## Human HEK293T cell proteome after CRISPR knockout of MARCHF6 [1-167 of 334]

HEK293T cells received a CRISPR guide targeting MARCHF6 or a non-targeting control guide, and whole-cell proteins were compared by TMTpro isobaric labelling. MARCHF6 is a large ER membrane E3 ubiquitin ligase in ER-associated degradation (ERAD). It tags short-lived ER proteins for destruction by the proteasome, including enzymes of cholesterol synthesis, and responds to membrane lipid composition.

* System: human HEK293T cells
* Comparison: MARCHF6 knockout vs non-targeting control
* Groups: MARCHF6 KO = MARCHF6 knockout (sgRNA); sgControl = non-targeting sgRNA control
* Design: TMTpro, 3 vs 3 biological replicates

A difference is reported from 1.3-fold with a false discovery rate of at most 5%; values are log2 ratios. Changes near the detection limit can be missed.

Of 3949 proteins tested, 99 were higher and 235 lower in “MARCHF6 KO” than in “sgControl”.

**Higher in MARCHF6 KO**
* SQLE (Squalene monooxygenase) [Q14534] | +2.0, 3/3 agree
* SEC11C (Signal peptidase complex catalytic subunit SEC11) [K7EJQ7] | +1.6, 3/3 agree
* CYBA (Cytochrome b-245 light chain) [P13498] | +1.5, 3/3 agree
* SLC25A10 (Mitochondrial dicarboxylate carrier) [Q9UBX3] | +1.3, 3/3 agree
* ANKRD46 (Ankyrin repeat domain-containing protein 46) [J3KP26] | +1.3, 3/3 agree
* PNPLA2 (Patatin-like phospholipase domain-containing protein 2) [Q96AD5] | +1.1, 3/3 agree
* ABHD5 (1-acylglycerol-3-phosphate O-acyltransferase ABHD5) [Q8WTS1] | +1.0, 3/3 agree
* COX7C (Cytochrome c oxidase subunit 7C, mitochondrial) [P15954] | +1.0, 3/3 agree
* PLIN2 (Perilipin-2) [Q99541] | +0.9, 3/3 agree
* ORMDL2 (ORM1-like protein 2) [F8VXD5] | +0.9, 3/3 agree
* E9PSI1 (Transmembrane 9 superfamily member) | +0.8, 3/3 agree
* RPS26 (Small ribosomal subunit protein eS26) [P62854] | +0.8, 3/3 agree
* TTC1 (Tetratricopeptide repeat protein 1) [Q99614] | +0.8, 3/3 agree
* ARV1 (Protein ARV1) [Q9H2C2] | +0.8, 3/3 agree
* PPM1L (Protein phosphatase 1L) [Q5SGD2] | +0.7, 3/3 agree
* GOLIM4 (Golgi integral membrane protein 4) [O00461] | +0.7, 3/3 agree
* TMX2 (Thioredoxin-related transmembrane protein 2) [Q9Y320] | +0.7, 3/3 agree
* C18orf32 (UPF0729 protein C18orf32) [Q8TCD1] | +0.7, 3/3 agree
* SGTA (Small glutamine-rich tetratricopeptide repeat-containing protein alpha) [O43765] | +0.7, 3/3 agree
* ORMDL1 (ORM1-like protein 1) [Q9P0S3] | +0.7, 3/3 agree
* HMGCR (3-hydroxy-3-methylglutaryl-coenzyme A reductase) [P04035] | +0.7, 3/3 agree
* GALNT2 (Polypeptide N-acetylgalactosaminyltransferase 2) [Q10471] | +0.7, 3/3 agree
* TM9SF3 (Transmembrane 9 superfamily member 3) [Q9HD45] | +0.7, 3/3 agree
* GOLGA2 (Golgin subfamily A member 2) [A0A2Q2TH77] | +0.6, 3/3 agree
* RPS15A (Small ribosomal subunit protein uS8) [P62244] | +0.6, 3/3 agree
* TPD52L2 (Tumor protein D54) [O43399] | +0.6, 3/3 agree
* GORASP2 (Golgi reassembly-stacking protein 2) [Q9H8Y8] | +0.6, 3/3 agree
* STIP1 (Stress-induced-phosphoprotein 1) [P31948] | +0.6, 3/3 agree
* ST13 (Hsc70-interacting protein) [P50502] | +0.6, 3/3 agree
* TUSC3 (Tumor suppressor candidate 3) [D6RIY7] | +0.6, 3/3 agree
* MAN1A2 (Mannosyl-oligosaccharide 1,2-alpha-mannosidase IB) [O60476] | +0.6, 3/3 agree
* AMMECR1L (AMMECR1-like protein) [Q6DCA0] | +0.6, 3/3 agree
* MAN1B1 (alpha-1,2-Mannosidase) [H0YG20] | +0.6, 3/3 agree
* MDK (Midkine) [P21741] | +0.6, 3/3 agree
* FUNDC2 (FUN14 domain-containing protein 2) [Q9BWH2] | +0.6, 3/3 agree
* HS2ST1 (Heparan sulfate 2-O-sulfotransferase 1) [Q7LGA3] | +0.6, 3/3 agree
* RTN2 (Reticulon-2) [O75298] | +0.6, 3/3 agree
* GOLGA5 (Golgin subfamily A member 5) [Q8TBA6] | +0.6, 3/3 agree
* GOLGB1 (Golgin subfamily B member 1) [Q14789] | +0.6, 3/3 agree
* RPS4X (Small ribosomal subunit protein eS4, X isoform) [P62701] | +0.6, 3/3 agree
* CUX1 (Protein CASP) [Q13948] | +0.5, 3/3 agree
* EIF4B (Eukaryotic translation initiation factor 4B) [E7EX17] | +0.5, 3/3 agree
* DHCR24 (Delta(24)-sterol reductase) [A0A0A0MTI1] | +0.5, 3/3 agree
* TMF1 (TATA element modulatory factor) [P82094] | +0.5, 3/3 agree
* TRIP11 (Thyroid receptor-interacting protein 11) [Q15643] | +0.5, 3/3 agree
* RETSAT (All-trans-retinol 13,14-reductase) [Q6NUM9] | +0.5, 3/3 agree
* CCT4 (T-complex protein 1 subunit delta) [P50991] | +0.5, 3/3 agree
* DNAJC1 (DnaJ homolog subfamily C member 1) [Q96KC8] | +0.5, 3/3 agree
* UBXN8 (UBX domain-containing protein 8) [O00124] | +0.5, 3/3 agree
* FAM3C (Protein FAM3C) [Q92520] | +0.5, 3/3 agree
* RPS13 (Small ribosomal subunit protein uS15) [P62277] | +0.5, 3/3 agree
* TM9SF4 (Transmembrane 9 superfamily member) [A0A0C4DFM1] | +0.5, 3/3 agree
* SRSF5 (Serine/arginine-rich splicing factor 5) [Q13243] | +0.5, 3/3 agree
* GALNT1 (Polypeptide N-acetylgalactosaminyltransferase 1) [Q10472] | +0.5, 3/3 agree
* GOLM2 (Protein GOLM2) [Q6P4E1] | +0.5, 3/3 agree
* GOLGA3 (Golgin subfamily A member 3) [Q08378] | +0.5, 3/3 agree
* DNAJB1 (DnaJ homolog subfamily B member 1) [P25685] | +0.5, 3/3 agree
* EIF5 (Eukaryotic translation initiation factor 5) [P55010] | +0.5, 3/3 agree
* RPL22 (60S ribosomal protein L22) [K7ERI7] | +0.5, 3/3 agree
* GALNT7 (N-acetylgalactosaminyltransferase 7) [Q86SF2] | +0.5, 3/3 agree
* CDC37 (Hsp90 co-chaperone Cdc37) [Q16543] | +0.5, 3/3 agree
* BPNT2 (Golgi-resident adenosine 3',5'-bisphosphate 3'-phosphatase) [Q9NX62] | +0.5, 3/3 agree
* UBE2J1 (Ubiquitin-conjugating enzyme E2 J1) [Q9Y385] | +0.5, 3/3 agree
* RPS20 (Small ribosomal subunit protein uS10) [P60866] | +0.5, 3/3 agree
* EIF4E2 (Eukaryotic translation initiation factor 4E type 2) [O60573] | +0.4, 3/3 agree
* RPS25 (Small ribosomal subunit protein eS25) [P62851] | +0.4, 3/3 agree
* MAN1A1 (Mannosyl-oligosaccharide 1,2-alpha-mannosidase IA) [P33908] | +0.4, 3/3 agree
* PLIN3 (Perilipin-3) [O60664] | +0.4, 3/3 agree
* SPCS3 (Signal peptidase complex subunit 3) [P61009] | +0.4, 3/3 agree
* ACBD3 (Golgi resident protein GCP60) [Q9H3P7] | +0.4, 3/3 agree
* TPD52 (Tumor protein D52) [P55327] | +0.4, 3/3 agree
* EIF5B (Eukaryotic translation initiation factor 5B) [O60841] | +0.4, 3/3 agree
* CNBP (CCHC-type zinc finger nucleic acid binding protein) [P62633] | +0.4, 3/3 agree
* FARSB (Phenylalanine--tRNA ligase beta subunit) [Q9NSD9] | +0.4, 3/3 agree
* GOSR1 (Golgi SNAP receptor complex member 1) [G5E9T8] | +0.4, 3/3 agree
* FAM8A1 (Protein FAM8A1) [Q9UBU6] | +0.4, 3/3 agree
* FUT8 (Alpha-(1,6)-fucosyltransferase) [Q9BYC5] | +0.4, 3/3 agree
* SERBP1 (SERPINE1 mRNA-binding protein 1) [Q8NC51] | +0.4, 3/3 agree
* GLG1 (Golgi apparatus protein 1) [Q92896] | +0.4, 3/3 agree
* RPS11 (Small ribosomal subunit protein uS17) [P62280] | +0.4, 3/3 agree
* ZC3H15 (Zinc finger CCCH domain-containing protein 15) [Q8WU90] | +0.4, 3/3 agree
* SMPD4 (Sphingomyelin phosphodiesterase 4) [H7BXF4] | +0.4, 3/3 agree
* PTDSS1 (Phosphatidylserine synthase 1) [P48651] | +0.4, 3/3 agree

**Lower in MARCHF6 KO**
* MARCHF6 (E3 ubiquitin-protein ligase MARCHF6) [O60337] | -1.5, 3/3 agree
* SLC35F1 (Solute carrier family 35 member F1) [Q5T1Q4] | -1.1, 3/3 agree
* CSNK1G1 (Casein kinase I isoform gamma-1) [A0A0U1RQY7] | -1.1, 3/3 agree
* RAB11B (Ras-related protein Rab-11B) [Q15907] | -1.1, 3/3 agree
* PODXL (Podocalyxin) [O00592] | -1.1, 3/3 agree
* RASEF (Ras and EF-hand domain-containing protein) [Q8IZ41] | -1.0, 3/3 agree
* TMEM63A (Mechanosensitive cation channel TMEM63A) [O94886] | -0.9, 3/3 agree
* RFFL (E3 ubiquitin-protein ligase rififylin) [Q8WZ73] | -0.9, 3/3 agree
* ARL13B (ADP-ribosylation factor-like protein 13B) [Q3SXY8] | -0.9, 3/3 agree
* SVIP (Small VCP/p97-interacting protein) [Q8NHG7] | -0.9, 3/3 agree
* RAB11A (Ras-related protein Rab-11A) [P62491] | -0.9, 3/3 agree
* PIK3IP1 (Phosphoinositide-3-kinase-interacting protein 1) [Q96FE7] | -0.8, 3/3 agree
* DNTTIP1 (Deoxynucleotidyltransferase terminal-interacting protein 1) [Q9H147] | -0.8, 3/3 agree
* SEMA4C (Semaphorin-4C) [Q9C0C4] | -0.8, 3/3 agree
* PTTG1IP (Pituitary tumor-transforming gene 1 protein-interacting protein) [P53801] | -0.8, 3/3 agree
* GFOD2 (Glucose-fructose oxidoreductase domain-containing protein 2) [Q3B7J2] | -0.8, 3/3 agree
* SEC14L1 (SEC14-like protein 1) [Q92503] | -0.8, 3/3 agree
* SCAMP1 (Secretory carrier-associated membrane protein 1) [O15126] | -0.7, 3/3 agree
* RALB (Ras-related protein Ral-B) [P11234] | -0.7, 3/3 agree
* SERF2 (Small EDRK-rich factor 2) [P84101] | -0.7, 3/3 agree
* CCSAP (Centriole, cilia and spindle-associated protein) [Q6IQ19] | -0.7, 3/3 agree
* JAM3 (Junctional adhesion molecule C) [Q9BX67] | -0.7, 3/3 agree
* SLC11A2 (Natural resistance-associated macrophage protein 2) [A0A2R8YD71] | -0.7, 3/3 agree
* GPRC5C (G-protein-coupled receptor family C group 5 member C) [A8MXZ4] | -0.7, 3/3 agree
* SYPL2 (Synaptophysin-like protein 2) [Q5VXT5] | -0.7, 3/3 agree
* TPCN1 (Two pore calcium channel protein 1) [B7Z3R2] | -0.7, 3/3 agree
* CD302 (CD302 antigen) [Q8IX05] | -0.7, 3/3 agree
* SLC35F2 (Solute carrier family 35 member F2) [Q8IXU6] | -0.7, 3/3 agree
* RAP2B (Ras-related protein Rap-2b) [P61225] | -0.7, 3/3 agree
* SLC39A8 (Metal cation symporter ZIP8) [Q9C0K1] | -0.7, 3/3 agree
* CD47 (Leukocyte surface antigen CD47) [Q08722] | -0.7, 3/3 agree
* RAB11FIP2 (Rab11 family-interacting protein 2) [Q7L804] | -0.7, 3/3 agree
* SLC9A9 (Sodium/hydrogen exchanger 9) [Q8IVB4] | -0.7, 3/3 agree
* KRIT1 (Krev interaction trapped protein 1) [O00522] | -0.7, 3/3 agree
* RAB32 (Ras-related protein Rab-32) [Q13637] | -0.7, 3/3 agree
* STX7 (Syntaxin-7) [O15400] | -0.7, 3/3 agree
* KALRN (Kalirin) [H7BXZ5] | -0.7, 3/3 agree
* YES1 (Tyrosine-protein kinase) [J3QRU1] | -0.7, 3/3 agree
* CSNK1G2 (Casein kinase I isoform gamma-2) [P78368] | -0.7, 3/3 agree
* TPRA1 (Transmembrane protein adipocyte-associated 1) [Q86W33] | -0.7, 3/3 agree
* TFRC (Transferrin receptor protein 1) [P02786] | -0.7, 3/3 agree
* PRNP (Major prion protein) [A2A2V1] | -0.7, 3/3 agree
* PLEKHA5 (Pleckstrin homology domain-containing family A member 5) [Q9HAU0] | -0.7, 3/3 agree
* CSNK1G3 (Casein kinase I isoform gamma-3) [Q9Y6M4] | -0.7, 3/3 agree
* LDLR (Low-density lipoprotein receptor) [J3KMZ9] | -0.7, 3/3 agree
* SLC7A2 (Cationic amino acid transporter 2) [A0A1W2PR06] | -0.7, 3/3 agree
* PLXDC2 (Plexin domain-containing protein 2) [Q6UX71] | -0.7, 3/3 agree
* MFSD6 (Major facilitator superfamily domain-containing protein 6) [Q6ZSS7] | -0.7, 3/3 agree
* LMTK2 (Serine/threonine-protein kinase LMTK2) [Q8IWU2] | -0.6, 3/3 agree
* ATP9A (Probable phospholipid-transporting ATPase IIA) [O75110] | -0.6, 3/3 agree
* ABCA5 (Cholesterol transporter ABCA5) [Q8WWZ7] | -0.6, 3/3 agree
* NCR3LG1 (Natural cytotoxicity triggering receptor 3 ligand 1) [Q68D85] | -0.6, 3/3 agree
* NHP2 (H/ACA ribonucleoprotein complex subunit 2) [Q9NX24] | -0.6, 3/3 agree
* SCAMP3 (Secretory carrier-associated membrane protein 3) [O14828] | -0.6, 3/3 agree
* ZNF146 (Zinc finger protein OZF) [Q15072] | -0.6, 3/3 agree
* ECE1 (Endothelin-converting enzyme 1) [P42892] | -0.6, 3/3 agree
* RALGAPB (Ral GTPase-activating protein subunit beta) [Q86X10] | -0.6, 3/3 agree
* RNF138 (E3 ubiquitin-protein ligase RNF138) [Q8WVD3] | -0.6, 3/3 agree
* ZNF24 (Zinc finger protein 24) [P17028] | -0.6, 3/3 agree
* RALGAPA1 (Ral GTPase-activating protein subunit alpha-1) [A0A1B0GUI1] | -0.6, 3/3 agree
* ESS2 (Splicing factor ESS-2 homolog) [Q96DF8] | -0.6, 3/3 agree
* ITFG1 (T-cell immunomodulatory protein) [Q8TB96] | -0.6, 3/3 agree
* GPRC5B (G-protein coupled receptor family C group 5 member B) [Q9NZH0] | -0.6, 3/3 agree
* KIAA1549 (UPF0606 protein KIAA1549) [Q9HCM3] | -0.6, 3/3 agree
* ABHD17A (Alpha/beta hydrolase domain-containing protein 17A) [Q96GS6] | -0.6, 3/3 agree
* NKIRAS2 (NF-kappa-B inhibitor-interacting Ras-like protein 2) [Q9NYR9] | -0.6, 3/3 agree
* STX12 (Syntaxin-12) [Q86Y82] | -0.6, 3/3 agree
* SLITRK5 (SLIT and NTRK-like protein 5) [O94991] | -0.6, 3/3 agree
* SLC1A3 (Excitatory amino acid transporter 1) [P43003] | -0.6, 3/3 agree
* ABCB1 (ATP-dependent translocase ABCB1) [P08183] | -0.6, 3/3 agree
* CCNY (Cyclin-Y) [Q8ND76] | -0.6, 3/3 agree
* RP2 (Protein XRP2) [O75695] | -0.6, 3/3 agree
* PXK (PX domain-containing protein kinase-like protein) [W5RWE6] | -0.6, 3/3 agree
* SLC44A2 (Choline transporter-like protein 2) [Q8IWA5] | -0.6, 3/3 agree
* SORT1 (Sortilin) [Q99523] | -0.6, 3/3 agree
* RAB11FIP1 (Rab11 family-interacting protein 1) [Q6WKZ4] | -0.6, 3/3 agree
* EXO1 (Exonuclease 1) [Q9UQ84] | -0.6, 3/3 agree
* COLEC12 (Collectin-12) [Q5KU26] | -0.6, 3/3 agree
* PACSIN3 (Protein kinase C and casein kinase substrate in neurons protein 3) [Q9UKS6] | -0.6, 3/3 agree
* GPRC5A (Retinoic acid-induced protein 3) [Q8NFJ5] | -0.6, 3/3 agree
* RAP2C (Ras-related protein Rap-2c) [Q9Y3L5] | -0.6, 3/3 agree
* MAZ (Myc-associated zinc finger protein) [P56270] | -0.6, 3/3 agree
* FYN (Tyrosine-protein kinase Fyn) [P06241] | -0.6, 3/3 agree
* TSR3 (18S rRNA aminocarboxypropyltransferase) [Q9UJK0] | -0.6, 3/3 agree

Squalene monooxygenase (SQLE) and HMG-CoA reductase, rate-limiting enzymes of sterol synthesis with well-known ties to MARCHF6, rise in the knockout. So do several lipid-droplet and lipolysis proteins (PLIN2, PNPLA2, ABHD5) and the ORMDL regulators of sphingolipid synthesis. These rises fit a loss of lipid-sensitive ERAD.